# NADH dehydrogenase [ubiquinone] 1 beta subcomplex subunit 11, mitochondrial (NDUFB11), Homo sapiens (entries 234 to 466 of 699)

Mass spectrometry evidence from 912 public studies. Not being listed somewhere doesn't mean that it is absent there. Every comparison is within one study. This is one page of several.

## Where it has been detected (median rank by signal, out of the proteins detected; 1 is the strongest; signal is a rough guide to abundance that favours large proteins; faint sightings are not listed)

- Jurkat cells [#2100 of 6500 (9 studies, middle half 1400 to 3200)]
- monocyte-derived macrophages [#1900 of 5700 (6 studies, 650 to 2500)]
- peripheral blood leukemia cells [#1900 of 5600 (3 studies, 1800 to 2100)]
- SiHa cells (Homo sapiens with Human papillomavirus type 16) [#1600 of 3900 (1 study)]
- exocrine pancreas parenchyma [#1300 of 2500 (1 study)]
- colorectal cancer organoids [#2100 of 6300 (2 studies, 900 to 3200)]
- HFFF2 cells (Homo sapiens with Human betaherpesvirus 5) [#2100 of 6800 (1 study)]
- HGEK-16 gingival keratinocytes (Homo sapiens with Aggregatibacter actinomycetemcomitans) [#1500 of 3300 (1 study)]
- BT-474 cells [#2300 of 7700 (2 studies, 1400 to 3100)]
- DKFZ-BT40 cells [#2000 of 5600 (1 study)]
- placental villi (Homo sapiens with Zika virus) [#1500 of 3200 (1 study)]
- kidney tubulointerstitium [#2200 of 6800 (1 study)]
- enteroids [#2100 of 6300 (1 study)]
- medulloblastoma [#2200 of 7200 (1 study)]
- PC-3 cells [#2200 of 7200 (6 studies, 490 to 5000)]
- placental villi [#1500 of 3200 (1 study)]
- LGG275 astrocytoma cells [#1900 of 5300 (1 study)]
- ChiPS4 cells [#1600 of 3900 (1 study)]
- DU145 cells [#2100 of 6200 (2 studies, 2000 to 2200)]
- bone marrow reticulocytes [#1100 of 1700 (1 study)]
- Flp-In T-REx 293 cells [#2400 of 8300 (1 study)]
- THP-1 macrophages [#2000 of 5500 (7 studies, 860 to 3100)]
- cardiac fibroblasts [#1700 of 3900 (1 study)]
- PLB-985 cells [#2100 of 5900 (1 study)]
- bone marrow mesenchymal stromal cells [#1900 of 4800 (2 studies, 990 to 2700)]
- SK-N-BE(2) cells [#2000 of 5600 (1 study)]
- ovarian tumor [#2300 of 7300 (3 studies, 1400 to 2600)]
- premotor cortex [#1700 of 3700 (1 study)]
- skin organoid epidermis [#2300 of 7100 (1 study)]
- pericytes (Homo sapiens with Human immunodeficiency virus 1 with Severe acute respiratory syndrome coronavirus 2) [#2200 of 6500 (1 study)]
- NB4 cells [#1900 of 4900 (2 studies, 1800 to 2100)]
- cortical organoids [#1900 of 4700 (2 studies, 1700 to 2200)]
- pancreatic ductal adenocarcinoma xenograft (Homo sapiens with Mus musculus) [#1500 of 2800 (1 study)]
- esophageal epithelium [#1400 of 2500 (1 study)]
- THP-1 cells (Homo sapiens with Mycobacterium marinum) [#1500 of 3100 (1 study)]
- HFFF-TERT fibroblasts (Homo sapiens with Human betaherpesvirus 5) [#2300 of 7000 (2 studies, 1900 to 2800)]
- bronchial epithelial cells [#1900 of 4600 (2 studies, 1100 to 2700)]
- LM3 cells [#2000 of 5300 (1 study)]
- pluripotent stem cells [#2100 of 5600 (1 study)]
- Calu-3 cells (Homo sapiens with Severe acute respiratory syndrome coronavirus 2) [#2400 of 7400 (3 studies, 1200 to 2800)]
- white matter [#1700 of 3600 (3 studies, 790 to 2400)]
- KBM-7 cells [#2400 of 7500 (1 study)]
- keratinocytes [#1700 of 3800 (2 studies, 880 to 2600)]
- K562 cells [#2200 of 6200 (18 studies, middle half 1300 to 3400)]
- Ewing sarcoma cells [#2400 of 7300 (1 study)]
- HCT116 cells [#2100 of 5800 (25 studies, middle half 1600 to 2600)]
- pancreatic cancer cells [#1800 of 4000 (1 study)]
- LNCaP AI cells [#2300 of 6700 (1 study)]
- HPAF-II cells [#1700 of 3400 (2 studies, 850 to 2500)]
- olfactory neuroepithelial cells [#1500 of 2900 (1 study)]
- CD8+ T cells [#1500 of 2600 (1 study)]
- OCI-AML3 cells [#1900 of 4300 (3 studies, 950 to 2100)]
- SW1463 cells [#2700 of 8600 (1 study)]
- HFFF2 cells [#2300 of 6700 (1 study)]
- MM6 cells [#2200 of 5900 (1 study)]
- intestine [#1300 of 2200 (1 study)]
- renal proximal tubular epithelial cells [#2500 of 7500 (1 study)]
- femoral artery [#1700 of 3600 (1 study)]
- tonsil [#1700 of 3600 (2 studies, 1500 to 2000)]
- renal proximal tubular epithelial cells (Homo sapiens with BK polyomavirus) [#2500 of 7500 (1 study)]
- cholangiocytes [#2500 of 7500 (1 study)]
- UM-UC-3 cells [#2100 of 5200 (1 study)]
- cerebral organoids [#2400 of 6800 (5 studies, 740 to 3000)]
- DLD-1 cells [#2200 of 5600 (6 studies, 1400 to 2900)]
- pericytes (Homo sapiens with Severe acute respiratory syndrome coronavirus 2) [#2400 of 6500 (1 study)]
- kidney cortex [#2000 of 4600 (2 studies, 810 to 3200)]
- hippocampus [#1900 of 4100 (3 studies, 460 to 2000)]
- SK-N-BE(2)-C cells [#2000 of 4700 (1 study)]
- neurons [#2300 of 5800 (1 study)]
- iPSC-derived microglia [#2100 of 4800 (4 studies, 490 to 3100)]
- KG-1a cells [#2300 of 6000 (1 study)]
- HepaRG cells [#1500 of 2400 (1 study)]
- pancreatic stellate cells [#1900 of 4200 (1 study)]
- granulosa cells [#1900 of 4000 (2 studies, 1200 to 2600)]
- SK-BR-3 cells [#2200 of 5600 (3 studies, 460 to 2700)]
- A549 cells (Homo sapiens with Influenza A virus) [#2500 of 7100 (4 studies, 2100 to 4800)]
- 451Lu cells [#1900 of 4000 (1 study)]
- T24 cells [#2300 of 5700 (3 studies, 1800 to 3200)]
- thymus [#1700 of 3100 (1 study)]
- induced pluripotent stem cells [#2700 of 7700 (10 studies, middle half 1800 to 2800)]
- TT cells [#2700 of 8100 (1 study)]
- LUHMES cells [#2100 of 4700 (2 studies, 1700 to 2500)]
- LNCaP cells [#2400 of 6300 (5 studies, 1100 to 5800)]
- SKOV3-IP1 cells [#2400 of 6300 (1 study)]
- intermediate monocytes [#2000 of 4100 (1 study)]
- A549-ACE2 cells [#2300 of 5700 (3 studies, 930 to 3400)]
- iPSC-derived astrocytes (Homo sapiens with JC polyomavirus) [#2700 of 7600 (1 study)]
- MelJuSo cells [#2200 of 5000 (2 studies, 1600 to 2800)]
- liver spheroids [#2400 of 5900 (1 study)]
- H441 cells [#2700 of 7600 (3 studies, 1300 to 4900)]
- dermal fibroblasts [#1800 of 3400 (3 studies, 1200 to 2000)]
- RPE1 cells [#2200 of 5100 (2 studies, 1500 to 3000)]
- iPSC-derived astrocytes [#2600 of 6800 (4 studies, 1000 to 3800)]
- LPS141 cells [#2500 of 6600 (1 study)]
- nasal mucosa [#2000 of 4000 (1 study)]
- HPNE cells [#2200 of 4900 (1 study)]
- T-REx-293 cells [#2600 of 7100 (2 studies, 2400 to 2900)]
- hippocampal graft (Homo sapiens with Mus musculus) [#2700 of 7600 (1 study)]
- monocytes [#1600 of 2600 (2 studies, 1400 to 1800)]
- 293T cells [#2700 of 7600 (1 study)]
- SK-MEL-28 cells [#2600 of 7000 (2 studies, 1500 to 3800)]
- pancreatic duct-like organoids [#2300 of 5200 (2 studies, 1500 to 3000)]
- HEK293T cells [#2400 of 5800 (28 studies, middle half 1600 to 2900)]
- intracellular in epithelial cells (Pseudomonas aeruginosa with Homo sapiens) [#2100 of 4200 (1 study)]
- alveolar type 2 epithelial cells [#1600 of 2600 (1 study)]
- NCI-H929 cells [#2900 of 8500 (1 study)]
- SK-N-BE(2) cells (Homo sapiens with Human alphaherpesvirus 3) [#2400 of 5600 (1 study)]
- naive T cells [#2300 of 5400 (1 study)]
- ovarian carcinoma [#2100 of 4400 (1 study)]
- Huh7 cells (Homo sapiens with Severe acute respiratory syndrome coronavirus 2) [#2800 of 7600 (1 study)]
- LN-229 cells [#1700 of 2900 (1 study)]
- visceral adipose tissue [#1500 of 2300 (1 study)]
- brain microvascular endothelial cells [#2200 of 4900 (5 studies, 1700 to 2700)]
- hepatic stellate cells [#2600 of 6400 (1 study)]
- ME-1 cells [#2400 of 5800 (1 study)]
- induced hepatocytes [#2500 of 5900 (1 study)]
- retinal pigment epithelium [#2700 of 7100 (1 study)]
- KGN cells [#2100 of 4100 (3 studies, 1600 to 2200)]
- macrophages [#1900 of 3600 (2 studies, 1800 to 2100)]
- 293T cells (Homo sapiens with Severe acute respiratory syndrome coronavirus 2) [#2800 of 7600 (1 study)]
- microglia [#2800 of 7200 (1 study)]
- A549-hACE2 cells [#2700 of 6700 (1 study)]
- paraganglioma [#1900 of 3500 (1 study)]
- colon mucosa [#2200 of 4600 (2 studies, 1700 to 2700)]
- JSQ-3 cells [#1900 of 3300 (1 study)]
- stem cell-derived cardiomyocyte aggregates [#2000 of 4000 (1 study)]
- A549-ACE2 cells (Homo sapiens with Severe acute respiratory syndrome coronavirus 2) [#2500 of 5700 (3 studies, 1300 to 3700)]
- SK-HEP-1 cells [#2000 of 3600 (1 study)]
- OVCAR-3 cells [#3000 of 8700 (2 studies, 2100 to 4000)]
- honeycomb cyst airway [#1900 of 3500 (1 study)]
- A1847 cells [#2200 of 4400 (1 study)]
- kidney organoids [#2000 of 3800 (2 studies, 1900 to 2200)]
- ERα-CALUX cells [#2300 of 4700 (1 study)]
- trophoblast stem cells [#2400 of 5200 (2 studies, 1900 to 2800)]
- JJN-3 cells [#3000 of 8400 (1 study)]
- mature monocyte-derived dendritic cells [#2000 of 3800 (1 study)]
- NCI-H23 cells [#2600 of 6100 (2 studies, 2000 to 3200)]
- blood [#1900 of 3400 (1 study)]
- UT-7 cells [#2500 of 5900 (1 study)]
- LS174T cells [#2600 of 6000 (1 study)]
- double-positive cells [#2500 of 5800 (1 study)]
- hepatocyte-like cells [#1900 of 3300 (1 study)]
- ML-2 cells [#2600 of 5800 (1 study)]
- SeAx cells [#2000 of 3500 (1 study)]
- A375 cells [#2600 of 6000 (13 studies, middle half 1500 to 2800)]
- SD-1 cells [#2600 of 5700 (1 study)]
- VCaP cells [#2700 of 6300 (2 studies, 1300 to 4000)]
- esophagus [#2600 of 5900 (2 studies)]
- A549-hACE2 cells (Homo sapiens with Severe acute respiratory syndrome coronavirus 2) [#2800 of 6700 (1 study)]
- monocyte-derived mature dendritic cells (Homo sapiens with Human alphaherpesvirus 2) [#2100 of 3900 (1 study)]
- acute myeloid leukemia cells [#2200 of 4300 (1 study)]
- small airway [#1700 of 2600 (1 study)]
- B cells [#2300 of 4400 (2 studies, 1100 to 3500)]
- fibroblastic foci [#1800 of 2700 (1 study)]
- glioblastoma stem cells [#1700 of 2500 (1 study)]
- mesangial cells [#2800 of 6800 (1 study)]
- breast tumor [#2600 of 5800 (2 studies, 1300 to 3900)]
- monocyte-derived mature dendritic cells [#2100 of 3900 (1 study)]
- iris [#1800 of 2800 (1 study)]
- EOL-1 cells [#2600 of 5900 (1 study)]
- low-grade serous ovarian carcinoma cell lines [#2500 of 5500 (1 study)]
- KM12 cells [#2300 of 4300 (1 study)]
- CD34+ bone marrow cells [#2200 of 4100 (1 study)]
- MEL202 R625G-DEG cells [#3100 of 7900 (1 study)]
- NALM-6 cells [#3100 of 8100 (1 study)]
- placenta barrier model [#2900 of 7000 (1 study)]
- pericytes [#2800 of 6500 (1 study)]
- 92-1 cells [#1900 of 2900 (1 study)]
- RKO cells [#2600 of 5600 (6 studies, 1600 to 4700)]
- SKM-1 cells [#2700 of 6000 (1 study)]
- iPSC-derived cardiac cells [#2900 of 6800 (1 study)]
- Burkitt lymphoma tumor [#2400 of 4900 (1 study)]
- MDA-MB-231 cells [#2600 of 5300 (18 studies, middle half 1800 to 3700)]
- mature monocyte-derived dendritic cells (Homo sapiens with human herpesvirus 1) [#2200 of 3800 (1 study)]
- A549 cells (Homo sapiens with Influenza B virus) [#2600 of 5300 (1 study)]
- monocyte-derived mature dendritic cells (Homo sapiens with Human alphaherpesvirus 1) [#2200 of 3900 (1 study)]
- VL-17A cells [#2800 of 6100 (1 study)]
- K029A cells [#2900 of 6600 (1 study)]
- SW1990 cells [#3000 of 7000 (1 study)]
- KYSE-270 cells [#3200 of 8300 (1 study)]
- RS4;11 cells [#2700 of 5800 (1 study)]
- liver sinusoidal endothelial cells [#3000 of 6800 (1 study)]
- cultured breast cell line [#3000 of 6900 (1 study)]
- hematopoietic stem cells [#2100 of 3500 (1 study)]
- urothelial cells [#3100 of 7500 (1 study)]
- OVCAR-8 cells [#2900 of 6300 (2 studies, 2500 to 3300)]
- HEL92.1.7 cells [#2800 of 5800 (1 study)]
- BJ-5ta cells [#2900 of 6400 (1 study)]
- 2102Ep cells [#2000 of 3200 (1 study)]
- embryonic stem cells [#3300 of 8100 (4 studies, 1700 to 4600)]
- HPAC cells [#2800 of 6100 (1 study)]
- RERF-LC-KJ cells [#2100 of 3300 (1 study)]
- RH36 cells [#2400 of 4300 (1 study)]
- U937 cells [#2700 of 5400 (6 studies, 1300 to 3100)]
- THP-1 macrophages (Homo sapiens with Vaccinia virus) [#3100 of 7200 (1 study)]
- KM12C cells [#3000 of 6800 (1 study)]
- OCI-Ly1 cells [#3300 of 7900 (1 study)]
- SET-2 cells [#2800 of 5900 (1 study)]
- H226 cells [#2100 of 3100 (1 study)]
- hTERT RPE-1 cells [#2700 of 5500 (2 studies, 2000 to 3400)]
- EA.hy926 cells [#3300 of 7900 (2 studies, 1700 to 4800)]
- cancer-associated fibroblasts [#3000 of 6700 (2 studies, 2600 to 3500)]
- T-ALL cells [#3200 of 7500 (1 study)]
- naive pluripotent stem cells [#2400 of 4300 (1 study)]
- valve interstitial cells [#3200 of 7600 (1 study)]
- bronchial epithelial cells (Homo sapiens with Severe acute respiratory syndrome coronavirus 2) [#2700 of 5400 (1 study)]
- MDA-MB-468 cells [#2800 of 5600 (5 studies, 2100 to 4300)]
- GAMG cells [#3200 of 7400 (1 study)]
- blood neutrophils [#2100 of 3100 (3 studies, 1700 to 2200)]
- meibomian gland carcinoma cells [#2300 of 3800 (1 study)]
- U1 cells (Homo sapiens with Human immunodeficiency virus 1) [#3000 of 6400 (1 study)]
- iPSC-derived neural cells [#3400 of 8300 (1 study)]
- fibroblasts (Homo sapiens with Human betaherpesvirus 5) [#3100 of 6900 (1 study)]
- pancreatic tumor [#3400 of 8200 (2 studies, 3300 to 3600)]
- bronchial epithelial cells (Homo sapiens with Severe acute respiratory syndrome-related coronavirus) [#2800 of 5400 (1 study)]
- SUP-T1 cells [#2100 of 3100 (1 study)]
- cancer cell lines [#3200 of 6900 (2 studies, 2900 to 3500)]
- synovial fibroblasts [#2900 of 6000 (1 study)]
- HFFF-TERT fibroblasts (Homo sapiens with Vaccinia virus) [#3200 of 6900 (2 studies, 3000 to 3300)]
- Panc 10.05 cells [#2900 of 5500 (1 study)]
- OKF6/TERT1 cells [#2500 of 4100 (1 study)]
- stem cell-derived cerebral organoids [#2900 of 5600 (1 study)]
- KM12SM cells [#3200 of 6700 (1 study)]
- urothelial cells (Homo sapiens with BK polyomavirus) [#3400 of 7500 (1 study)]
- iPSC-derived retinal pigment epithelium [#3400 of 7600 (1 study)]
- BeWo b30 cells [#2500 of 4000 (1 study)]
- telencephalic organoids [#3000 of 5900 (1 study)]
- breast [#3200 of 6600 (2 studies, 2600 to 3800)]
- mesenchymal stem cells [#2700 of 4800 (4 studies, 1300 to 5200)]
- OE19 cells [#2200 of 3200 (1 study)]
- SUM159PT cells [#2900 of 5600 (4 studies, 2700 to 3200)]
- skin-derived mast cells [#2500 of 4100 (1 study)]
- CD4+CCR6+ T cells [#2800 of 5000 (1 study)]